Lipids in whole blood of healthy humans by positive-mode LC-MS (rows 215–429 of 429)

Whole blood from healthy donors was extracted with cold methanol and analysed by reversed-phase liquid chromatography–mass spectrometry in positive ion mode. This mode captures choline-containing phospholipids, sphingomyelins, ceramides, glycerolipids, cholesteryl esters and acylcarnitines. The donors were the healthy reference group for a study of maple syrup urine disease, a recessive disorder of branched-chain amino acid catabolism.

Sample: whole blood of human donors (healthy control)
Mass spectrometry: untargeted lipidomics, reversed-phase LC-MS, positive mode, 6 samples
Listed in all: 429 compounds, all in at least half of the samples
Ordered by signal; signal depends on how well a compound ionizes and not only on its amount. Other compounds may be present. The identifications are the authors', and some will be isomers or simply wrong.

Name	Found in
SM 31:1;O2	6/6
Cer 19:1;O2/24:1	6/6
PC O-44:4	6/6
PC 15:1_22:6	6/6
PC 42:1	6/6
TG 12:0_12:0_18:2	6/6
PC 42:0	6/6
PC 40:8	6/6
PC O-19:2_20:4	6/6
PC O-15:2_22:5	6/6
PC O-17:1_18:2	6/6
PC O-15:1_20:1	6/6
SM 42:4;O2	6/6
CE 18:1	6/6
TG 14:0_15:0_18:2	6/6
SM 35:2;O2	6/6
LPC 15:0	6/6
Hex3Cer 18:1;O2/24:1	6/6
PC 37:1	6/6
HexCer 18:1;O2/24:0	6/6
TG 15:0_16:0_16:0	6/6
TG 18:2_18:3_18:3	6/6
TG 10:0_12:0_14:0	6/6
SM 34:2;O3	6/6
PC O-14:1_18:1	6/6
TG 14:0_15:0_16:0	6/6
TG 18:1_18:2_22:4	6/6
DG O-15:1_24:0	6/6
PC 29:1	6/6
PC O-32:1	6/6
CAR 20:1	6/6
CAR 14:0	6/6
TG 16:0_18:1_18:3	6/6
PC O-38:0	6/6
PC 38:7	6/6
SPB 18:1;O2	6/6
TG 18:2_18:3_20:4	6/6
PC 24:0	6/6
TG 17:0_18:0_18:1	6/6
PC O-41:11	6/6
DG 16:0_16:1	6/6
CE 20:3	6/6
HexCer 18:1;O2/16:0	6/6
CAR 16:1	6/6
PC O-15:1_22:2	6/6
PC 33:5	6/6
TG 20:0_18:1_18:1	6/6
PC 40:0	6/6
PC O-42:1	6/6
TG 10:0_16:1_18:2	6/6
LPC 30:0	6/6
PC O-14:1_22:5	6/6
DG 16:0_16:0	6/6
TG 18:0_18:1_22:5	6/6
PC 28:0	6/6
CAR 17:0	6/6
Cer 16:1;O2/23:0	6/6
PC O-40:7	6/6
LPC 22:6	6/6
PC 44:1	6/6
CAR 20:2	6/6
TG 6:0_16:0_18:1	6/6
PC 40:1	6/6
SM 38:3;O2	6/6
Cer 14:0;O2/22:5	6/6
SM 36:4;O2	6/6
PIP 20:4_18:0	6/6
TG 18:2_18:2_22:6	6/6
Cer 44:0;O2	6/6
TG 12:0_15:0_16:0	6/6
SM 33:2;O2	6/6
LPC 20:1	6/6
PC 39:6	6/6
PC 42:4	6/6
PC O-21:2_18:2	6/6
SM 18:1;O2/21:1	6/6
TG 15:0_18:2_18:3	6/6
PC O-46:6	6/6
PC 40:2	6/6
SM 37:2;O2	6/6
CAR 12:0	6/6
PC O-33:0	6/6
DG 16:0_18:0	6/6
TG 14:0_18:2_20:5	6/6
PC 18:1	6/6
LPC 20:0	6/6
PC 40:3	6/6
TG 12:0_18:2_20:4	6/6
Cer 18:0;O/22:0	6/6
DG 18:0_20:4	6/6
PC 26:0	6/6
PC 36:6	6/6
PC P-13:1_20:0	6/6
LPC P-13:1	6/6
PC O-21:2_20:4	6/6
CAR 24:0	6/6
PC O-40:0	6/6
CAR 20:3	6/6
Hex3Cer 18:1;O2/22:0	6/6
LPC O-24:0	6/6
Hex2Cer 18:1;O2/22:0	6/6
PC 39:5	6/6
LPC 17:1	6/6
PC O-46:5	6/6
TG 16:0_16:0_17:0	6/6
DG 16:1_18:2	6/6
PC O-36:5	6/6
PC 23:0	6/6
SM 18:1;O2/13:0	6/6
PC O-44:7	6/6
SPB 18:2;O2	6/6
LPC 20:2	6/6
PC 44:2	6/6
CAR 25:3	6/6
CAR 26:0	6/6
Cer 18:0;O3/24:1	6/6
PC 20:0	6/6
PC O-46:7	6/6
CAR 20:4	6/6
TG 10:0_12:0_12:0	6/6
TG 10:0_12:0_18:2	6/6
TG 12:0_15:0_18:2	6/6
PC 42:5	6/6
CAR 15:0	6/6
Cer 18:0;O2/20:0	6/6
DG 14:0_18:2	6/6
TG P-18:0_20:4	6/6
LPC P-24:0	6/6
SM 36:3;O3	6/6
CAR 20:0	6/6
SPB 18:0;O2	6/6
PC 24:1	6/6
SM 33:2;O3	6/6
Hex3Cer 18:1;O2/16:0	6/6
SM 32:1;O3	6/6
Cer 19:0;O2/24:0	6/6
PC 16:1	6/6
DG 18:0_18:0	6/6
LPC 22:4	6/6
PC O-18:0	6/6
TG 10:0_15:0_16:0	6/6
HexCer 18:2;O2/22:2	6/6
SPHP 18:2;O2	6/6
HexCer 20:1;O2/18:0	6/6
HexCer 18:1;O2/23:0	6/6
LPC 19:0	6/6
TG 10:0_15:0_18:1	6/6
SM 36:2;O3	6/6
Cer 18:2;O2/18:0	6/6
TG 12:0_12:0_18:3	6/6
Hex2Cer 16:1;O2/16:0	6/6
PC 42:3	6/6
PC O-16:1_22:4	6/6
PC 32:3	6/6
DG 14:0_16:0	6/6
LPC 24:0	6/6
TG 18:1_18:1_22:0	6/6
TG 18:1_18:1_22:1	6/6
PC 30:2	6/6
PC 44:3	6/6
Cer 19:0;O/24:0	6/6
Hex2Cer 18:2;O2/24:1	6/6
SM 34:3;O2	6/6
Cer 18:2;O2/23:1	6/6
CAR 18:3	6/6
PC 19:0	5/6
TG 6:0_14:0_18:1	6/6
LPC 19:1	6/6
Hex2Cer 18:2;O2/16:0	6/6
SM 36:1;O3	6/6
Cer 20:0;O/24:0	6/6
PC 21:0	6/6
TG 20:0_16:0_18:0	6/6
PC 22:1	6/6
CAR 22:4	6/6
Cer 20:1;O3/23:1	6/6
LPC O-17:0	6/6
PC 46:2	6/6
PC 25:0	6/6
PC O-46:8	6/6
LPC O-20:0	6/6
DG 12:0_18:1	6/6
CAR 17:1	6/6
LPC 22:0	6/6
TG 16:0_16:0_24:0	6/6
TG 19:1_15:0_15:0	6/6
SM 33:1;O3	6/6
PIP 20:4_16:0	6/6
Hex3Cer 18:2;O2/24:1	6/6
SM 28:1;O2	6/6
SM 41:3;O3	5/6
CAR 22:0	6/6
CAR 10:0	6/6
TG 17:0_16:0_18:0	6/6
PIP 36:2	6/6
SM 30:0;O2	6/6
SM 32:2;O3	6/6
LPC P-22:0	6/6
PIP 34:2	6/6
SM 41:2;O3	5/6
Cer 16:1;O2/16:0	6/6
PC 46:1	6/6
PC 18:0	6/6
SM 30:2;O2	6/6
TG 8:0_10:0_18:1	5/6
CAR 22:5	6/6
LPC P-20:1	6/6
LPC P-24:1	6/6
TG 19:2_15:0_15:0	6/6
LPC 22:5	6/6
LPC P-22:1	6/6
PC 34:5	6/6
TG 15:1_10:0_18:1	5/6
Hex2Cer 18:1;O2/23:0	5/6
DG 12:0_18:2	5/6